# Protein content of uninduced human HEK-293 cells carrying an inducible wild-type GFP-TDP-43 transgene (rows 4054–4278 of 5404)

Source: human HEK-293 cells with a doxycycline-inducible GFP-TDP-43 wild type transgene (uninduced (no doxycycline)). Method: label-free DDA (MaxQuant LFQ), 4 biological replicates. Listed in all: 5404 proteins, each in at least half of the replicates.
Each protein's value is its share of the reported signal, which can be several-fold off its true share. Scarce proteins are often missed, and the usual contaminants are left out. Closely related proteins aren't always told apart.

rank,symbol,protein_id,description,share (ppm)
4054,GOLGA7,Q7Z5G4,Golgin subfamily A member 7,10
4055,NEDD4L,Q96PU5,E3 ubiquitin-protein ligase NEDD4-like,10
4056,ZNF593,O00488,Zinc finger protein 593,10
4057,RBM33,Q96EV2,RNA-binding protein 33,10
4058,RPP30,P78346,Ribonuclease P protein subunit p30,10
4059,WDR6,Q9NNW5,tRNA (34-2'-O)-methyltransferase regulator WDR6,10
4060,ASF1A,Q9Y294,Histone chaperone ASF1A,10
4061,EHBP1,Q8NDI1,EH domain-binding protein 1,10
4062,ATXN3,P54252,Ataxin-3,10
4063,EIF4EBP2,Q13542,Eukaryotic translation initiation factor 4E-binding protein 2,10
4064,ITGA2,P17301,Integrin alpha-2,10
4065,EXOSC2,Q13868,Exosome complex component RRP4,10
4066,SATB2,Q9UPW6,DNA-binding protein SATB2,10
4067,PDCL,Q13371,Phosducin-like protein,10
4068,KCTD3,Q9Y597,BTB/POZ domain-containing protein KCTD3,10
4069,SLC35B2,Q8TB61,Adenosine 3'-phospho 5'-phosphosulfate transporter 1,10
4070,MAP3K7,O43318,Mitogen-activated protein kinase kinase kinase 7,10
4071,MTMR12,Q9C0I1,Myotubularin-related protein 12,10
4072,SMPDL3B,Q92485,Acid sphingomyelinase-like phosphodiesterase 3b,10
4073,TCF3,P15923,Transcription factor E2-alpha,10
4074,MCU,Q8NE86,"Calcium uniporter protein, mitochondrial",10
4075,CALCOCO1,Q9P1Z2,Calcium-binding and coiled-coil domain-containing protein 1,10
4076,RAD51C,O43502,DNA repair protein RAD51 homolog 3,10
4077,ADGRE5,P48960,Adhesion G protein-coupled receptor E5,10
4078,ARF6,P62330,ADP-ribosylation factor 6,10
4079,NSMCE1,Q8WV22,Non-structural maintenance of chromosomes element 1 homolog,10
4080,HEATR5B,Q9P2D3,HEAT repeat-containing protein 5B,10
4081,ZFP30,Q9Y2G7,Zinc finger protein 30 homolog,10
4082,TDRKH,Q9Y2W6,Tudor and KH domain-containing protein,10
4083,RAD23A,P54725,UV excision repair protein RAD23 homolog A,10
4084,ARFGEF1,Q9Y6D6,Brefeldin A-inhibited guanine nucleotide-exchange protein 1,10
4085,SLBP,Q14493,Histone RNA hairpin-binding protein,10
4086,NUDT16L1,Q9BRJ7,Tudor-interacting repair regulator protein,10
4087,ECT2,Q9H8V3,Protein ECT2,10
4088,CEP350,Q5VT06,Centrosome-associated protein 350,10
4089,ARID1B,Q8NFD5,AT-rich interactive domain-containing protein 1B,10
4090,CCDC88C,Q9P219,Protein Daple,10
4091,MAPK13,O15264,Mitogen-activated protein kinase 13,10
4092,HSD17B7,P56937,3-keto-steroid reductase/17-beta-hydroxysteroid dehydrogenase 7,9.9
4093,NCOA6,Q14686,Nuclear receptor coactivator 6,9.9
4094,VPS37B,Q9H9H4,Vacuolar protein sorting-associated protein 37B,9.9
4095,CCNB2,O95067,G2/mitotic-specific cyclin-B2,9.9
4096,PIP5K1A,Q99755,Phosphatidylinositol 4-phosphate 5-kinase type-1 alpha,9.9
4097,POLR2L,P62875,"DNA-directed RNA polymerases I, II, and III subunit RPABC5",9.9
4098,ZNF346,Q9UL40,Zinc finger protein 346,9.9
4099,LDAH,Q9H6V9,Lipid droplet-associated hydrolase,9.9
4100,MYD88,Q99836,Myeloid differentiation primary response protein MyD88,9.9
4101,ELP4,Q96EB1,Elongator complex protein 4,9.9
4102,ZNF146,Q15072,Zinc finger protein OZF,9.8
4103,ENDOG,Q14249,"Endonuclease G, mitochondrial",9.8
4104,BAK1,Q16611,Bcl-2 homologous antagonist/killer,9.8
4105,AP1S2,P56377,AP-1 complex subunit sigma-2,9.8
4106,R3HCC1,Q9Y3T6,R3H and coiled-coil domain-containing protein 1,9.8
4107,PNMA2,Q9UL42,Paraneoplastic antigen Ma2,9.8
4108,BRPF1,P55201,Peregrin,9.8
4109,SMIM20,Q8N5G0,Small integral membrane protein 20,9.8
4110,CDK2AP1/CDK2AP2,O14519,Cyclin-dependent kinase 2-associated protein 1,9.8
4111,MIOS,Q9NXC5,GATOR2 complex protein MIOS,9.8
4112,NECAP2,Q9NVZ3,Adaptin ear-binding coat-associated protein 2,9.8
4113,TBC1D5,Q92609,TBC1 domain family member 5,9.8
4114,CDC42BPB,Q9Y5S2,Serine/threonine-protein kinase MRCK beta,9.8
4115,HOXB9,P17482,Homeobox protein Hox-B9,9.7
4116,HTRA2,O43464,"Serine protease HTRA2, mitochondrial",9.7
4117,RFT1,Q96AA3,Man(5)GlcNAc(2)-PP-dolichol translocation protein RFT1,9.7
4118,SAPCD2,Q86UD0,Suppressor APC domain-containing protein 2,9.7
4119,NUP42,O15504,Nucleoporin NUP42,9.7
4120,ADD2,P35612,Beta-adducin,9.7
4121,RAB29,O14966,Ras-related protein Rab-7L1,9.7
4122,RABGAP1L,Q5R372,Rab GTPase-activating protein 1-like,9.7
4123,TDRD3,Q9H7E2,Tudor domain-containing protein 3,9.6
4124,BUD23,O43709,18S rRNA (guanine-N(7))-methyltransferase,9.6
4125,PRUNE1,Q86TP1,Exopolyphosphatase PRUNE1,9.6
4126,MARCHF5,Q9NX47,E3 ubiquitin-protein ligase MARCHF5,9.6
4127,DDAH2,O95865,Putative hydrolase DDAH2,9.6
4128,RBFOX2/RBFOX1,O43251,RNA binding protein fox-1 homolog 2,9.6
4129,TSEN54,Q7Z6J9,tRNA-splicing endonuclease subunit Sen54,9.6
4130,CD46,P15529,Membrane cofactor protein,9.6
4131,MED22,Q15528,Mediator of RNA polymerase II transcription subunit 22,9.5
4132,EZH2,Q15910,Histone-lysine N-methyltransferase EZH2,9.5
4133,SH2D4A,Q9H788,SH2 domain-containing protein 4A,9.5
4134,CAMKK2,Q96RR4,Calcium/calmodulin-dependent protein kinase kinase 2,9.5
4135,SLC30A1,Q9Y6M5,Proton-coupled zinc antiporter SLC30A1,9.5
4136,CCDC88A,Q3V6T2,Girdin,9.5
4137,SEPTIN3,Q9UH03,Neuronal-specific septin-3,9.5
4138,TRIM27,P14373,Zinc finger protein RFP,9.5
4139,KHDC4,Q7Z7F0,KH homology domain-containing protein 4,9.5
4140,LRCH3,Q96II8,DISP complex protein LRCH3,9.5
4141,TRIM65,Q6PJ69,E3 ubiquitin-protein ligase TRIM65,9.5
4142,PPM1B,O75688,Protein phosphatase 1B,9.5
4143,DNAAF2,Q9NVR5,Protein kintoun,9.5
4144,INTS2,Q9H0H0,Integrator complex subunit 2,9.5
4145,LMF2,Q9BU23,Lipase maturation factor 2,9.5
4146,ELAVL2/ELAVL4,Q12926,ELAV-like protein 2,9.5
4147,RNF25,Q96BH1,E3 ubiquitin-protein ligase RNF25,9.5
4148,PMS1,P54277,PMS1 protein homolog 1,9.5
4149,VPS26C,O14972,Vacuolar protein sorting-associated protein 26C,9.4
4150,RAB12,Q6IQ22,Ras-related protein Rab-12,9.4
4151,DCTN6,O00399,Dynactin subunit 6,9.4
4152,INPP1,P49441,Inositol polyphosphate 1-phosphatase,9.4
4153,GTF2H1,P32780,General transcription factor IIH subunit 1,9.4
4154,SEC61G,P60059,Protein transport protein Sec61 subunit gamma,9.4
4155,SHCBP1,Q8NEM2,SHC SH2 domain-binding protein 1,9.4
4156,GCC1,Q96CN9,GRIP and coiled-coil domain-containing protein 1,9.4
4157,CASP2,P42575,Caspase-2,9.4
4158,ATG2B,Q96BY7,Autophagy-related protein 2 homolog B,9.4
4159,TIMM21,Q9BVV7,Mitochondrial import inner membrane translocase subunit Tim21,9.4
4160,TTC13,Q8NBP0,Tetratricopeptide repeat protein 13,9.4
4161,ADA,P00813,Adenosine deaminase,9.4
4162,SIN3B,O75182,Paired amphipathic helix protein Sin3b,9.4
4163,DCP2,Q8IU60,m7GpppN-mRNA hydrolase,9.3
4164,SETX,Q7Z333,Probable helicase senataxin,9.3
4165,NKTR,P30414,NK-tumor recognition protein,9.3
4166,PIP4K2A,P48426,Phosphatidylinositol 5-phosphate 4-kinase type-2 alpha,9.3
4167,HAUS7,Q99871,HAUS augmin-like complex subunit 7,9.3
4168,UBXN6,Q9BZV1,UBX domain-containing protein 6,9.3
4169,LRRFIP2,Q9Y608,Leucine-rich repeat flightless-interacting protein 2,9.3
4170,WASHC5,Q12768,WASH complex subunit 5,9.3
4171,COMMD4,Q9H0A8,COMM domain-containing protein 4,9.3
4172,LSG1,Q9H089,Large subunit GTPase 1 homolog,9.3
4173,SNX17,Q15036,Sorting nexin-17,9.3
4174,NCOR2,Q9Y618,Nuclear receptor corepressor 2,9.3
4175,FADD,Q13158,FAS-associated death domain protein,9.3
4176,NFKB1,P19838,Nuclear factor NF-kappa-B p105 subunit,9.3
4177,MAPK9,P45984,Mitogen-activated protein kinase 9,9.3
4178,DNPH1,O43598,5-hydroxymethyl-dUMP N-hydrolase,9.3
4179,LATS1,O95835,Serine/threonine-protein kinase LATS1,9.2
4180,ERCC5,P28715,DNA excision repair protein ERCC-5,9.2
4181,MRPL22,Q9NWU5,Large ribosomal subunit protein uL22m,9.2
4182,DENND4C,Q5VZ89,DENN domain-containing protein 4C,9.2
4183,YEATS4,O95619,YEATS domain-containing protein 4,9.2
4184,POMK,Q9H5K3,Protein O-mannose kinase,9.2
4185,REPIN1,Q9BWE0,DNA-binding protein REPIN1,9.2
4186,GINS4,Q9BRT9,DNA replication complex GINS protein SLD5,9.2
4187,NFKB2,Q00653,Nuclear factor NF-kappa-B p100 subunit,9.2
4188,NAGA,P17050,Alpha-N-acetylgalactosaminidase,9.2
4189,ALG1,Q9BT22,Chitobiosyldiphosphodolichol beta-mannosyltransferase,9.2
4190,RBIS,Q8N0T1,Ribosomal biogenesis factor,9.2
4191,EIF4EBP1,Q13541,Eukaryotic translation initiation factor 4E-binding protein 1,9.2
4192,NRP1,O14786,Neuropilin-1,9.2
4193,PNKP,Q96T60,Bifunctional polynucleotide phosphatase/kinase,9.2
4194,CDCA3,Q99618,Cell division cycle-associated protein 3,9.2
4195,MAP1A,P78559,Microtubule-associated protein 1A,9.2
4196,PRMT7,Q9NVM4,Protein arginine N-methyltransferase 7,9.2
4197,SLC30A9,Q6PML9,"Proton-coupled zinc antiporter SLC30A9, mitochondrial",9.1
4198,FHIP2A,Q5W0V3,FHF complex subunit HOOK interacting protein 2A,9.1
4199,NUB1,Q9Y5A7,NEDD8 ultimate buster 1,9.1
4200,DNAJC13,O75165,DnaJ homolog subfamily C member 13,9.1
4201,SCAF1,Q9H7N4,"Splicing factor, arginine/serine-rich 19",9.1
4202,FKBP14,Q9NWM8,Peptidyl-prolyl cis-trans isomerase FKBP14,9.1
4203,RPP25L,Q8N5L8,Ribonuclease P protein subunit p25-like protein,9.1
4204,MPHOSPH8,Q99549,M-phase phosphoprotein 8,9.1
4205,COQ9,O75208,"Ubiquinone biosynthesis protein COQ9, mitochondrial",9.1
4206,SAR1B,Q9Y6B6,Small COPII coat GTPase SAR1B,9.1
4207,RPAIN,Q86UA6,RPA-interacting protein,9.1
4208,MAN1A2,O60476,"Mannosyl-oligosaccharide 1,2-alpha-mannosidase IB",9.1
4209,YJU2,Q9BW85,Splicing factor YJU2,9.1
4210,ITPR2,Q14571,"Inositol 1,4,5-trisphosphate-gated calcium channel ITPR2",9.1
4211,ALG13,Q9NP73,UDP-N-acetylglucosamine transferase subunit ALG13,9.1
4212,TMT1A,Q9H8H3,Thiol S-methyltransferase TMT1A,9.1
4213,DPH5,Q9H2P9,Diphthine methyl ester synthase,9.1
4214,GGA3,Q9NZ52,ADP-ribosylation factor-binding protein GGA3,9.1
4215,CEP250,Q9BV73,Centrosome-associated protein CEP250,9.1
4216,N4BP1,O75113,NEDD4-binding protein 1,9.1
4217,ABI2,Q9NYB9,Abl interactor 2,9.1
4218,MED12,Q93074,Mediator of RNA polymerase II transcription subunit 12,9
4219,TRAPPC4,Q9Y296,Trafficking protein particle complex subunit 4,9
4220,DIAPH2,O60879,Protein diaphanous homolog 2,9
4221,TDP2,O95551,Tyrosyl-DNA phosphodiesterase 2,9
4222,CPPED1,Q9BRF8,Serine/threonine-protein phosphatase CPPED1,9
4223,NPTX1,Q15818,Neuronal pentraxin-1,9
4224,ENPP1,P22413,Ectonucleotide pyrophosphatase/phosphodiesterase family member 1,9
4225,TFDP1,Q14186,Transcription factor Dp-1,9
4226,ANKRD52,Q8NB46,Serine/threonine-protein phosphatase 6 regulatory ankyrin repeat subunit C,9
4227,TOP3A,Q13472,DNA topoisomerase 3-alpha,9
4228,USP3,Q9Y6I4,Ubiquitin carboxyl-terminal hydrolase 3,9
4229,STK24,Q9Y6E0,Serine/threonine-protein kinase 24,9
4230,ZNF24,P17028,Zinc finger protein 24,9
4231,CYB5R4,Q7L1T6,Cytochrome b5 reductase 4,8.9
4232,DNAJC6,O75061,Auxilin,8.9
4233,MAIP1,Q8WWC4,"m-AAA protease-interacting protein 1, mitochondrial",8.9
4234,PIK3R2,O00459,Phosphatidylinositol 3-kinase regulatory subunit beta,8.9
4235,EPDR1,Q9UM22,Mammalian ependymin-related protein 1,8.9
4236,RSL24D1,Q9UHA3,Probable ribosome biogenesis protein RLP24,8.9
4237,DOT1L,Q8TEK3,"Histone-lysine N-methyltransferase, H3 lysine-79 specific",8.8
4238,CLK3,P49761,Dual specificity protein kinase CLK3,8.8
4239,NOP10,Q9NPE3,H/ACA ribonucleoprotein complex subunit 3,8.8
4240,ZWINT,O95229,Outer kinetochore KNL1 complex subunit ZWINT,8.8
4241,CDK5RAP1,Q96SZ6,Mitochondrial tRNA methylthiotransferase CDK5RAP1,8.8
4242,RABIF,P47224,Guanine nucleotide exchange factor MSS4,8.8
4243,NSUN6,Q8TEA1,tRNA (cytosine(72)-C(5))-methyltransferase NSUN6,8.8
4244,PRAF2,O60831,PRA1 family protein 2,8.8
4245,SEC11A,P67812,Signal peptidase complex catalytic subunit SEC11A,8.8
4246,ERCC2,P18074,General transcription and DNA repair factor IIH helicase subunit XPD,8.8
4247,TAOK2,Q9UL54,Serine/threonine-protein kinase TAO2,8.8
4248,ARMC10,Q8N2F6,Armadillo repeat-containing protein 10,8.8
4249,GFM2,Q969S9,"Ribosome-releasing factor 2, mitochondrial",8.8
4250,ZNF330,Q9Y3S2,Zinc finger protein 330,8.7
4251,MAP2K6,P52564,Dual specificity mitogen-activated protein kinase kinase 6,8.7
4252,PTPN2,P17706,Tyrosine-protein phosphatase non-receptor type 2,8.7
4253,BEND3,Q5T5X7,BEN domain-containing protein 3,8.7
4254,RALGAPA1,Q6GYQ0,Ral GTPase-activating protein subunit alpha-1,8.7
4255,B4GAT1,O43505,"Beta-1,4-glucuronyltransferase 1",8.7
4256,TONSL,Q96HA7,Tonsoku-like protein,8.7
4257,FBXO5,Q9UKT4,F-box only protein 5,8.7
4258,BLOC1S5,Q8TDH9,Biogenesis of lysosome-related organelles complex 1 subunit 5,8.7
4259,RBM7,Q9Y580,RNA-binding protein 7,8.7
4260,GPATCH1,Q9BRR8,G patch domain-containing protein 1,8.6
4261,RABEP2,Q9H5N1,Rab GTPase-binding effector protein 2,8.6
4262,WASHC3,Q9Y3C0,WASH complex subunit 3,8.6
4263,DGCR8,Q8WYQ5,Microprocessor complex subunit DGCR8,8.6
4264,MTF2,Q9Y483,Metal-response element-binding transcription factor 2,8.6
4265,FYTTD1,Q96QD9,UAP56-interacting factor,8.6
4266,PTPN12,Q05209,Tyrosine-protein phosphatase non-receptor type 12,8.6
4267,THEM4,Q5T1C6,Acyl-coenzyme A thioesterase THEM4,8.6
4268,TIPIN,Q9BVW5,TIMELESS-interacting protein,8.6
4269,ARHGAP35,Q9NRY4,Rho GTPase-activating protein 35,8.6
4270,CETN3,O15182,Centrin-3,8.6
4271,RICTOR,Q6R327,Rapamycin-insensitive companion of mTOR,8.6
4272,IFT81,Q8WYA0,Intraflagellar transport protein 81 homolog,8.5
4273,FOXP1,Q9H334,Forkhead box protein P1,8.5
4274,GPC4,O75487,Glypican-4,8.5
4275,TUBGCP3,Q96CW5,Gamma-tubulin complex component 3,8.5
4276,TRMT10A,Q8TBZ6,tRNA methyltransferase 10 homolog A,8.5
4277,RRAGC/RRAGD,Q9HB90,Ras-related GTP-binding protein C,8.5
4278,PROCR,Q9UNN8,Endothelial protein C receptor,8.5